**RuvB-like helicase (RUVBL2) in Felis catus [M3W067]**

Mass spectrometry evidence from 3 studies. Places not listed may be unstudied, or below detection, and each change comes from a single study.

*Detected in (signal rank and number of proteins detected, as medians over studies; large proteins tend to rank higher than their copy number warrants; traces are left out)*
  oocytes | no. 900 of 3200 (1 study)
  renal cortex | no. 820 of 2600 (1 study)
  renal medulla | no. 1100 of 2400 (1 study)
  connective tissue | no. 1100 of 1800 (1 study)
  skeletal muscle | no. 1400 of 2100 (1 study)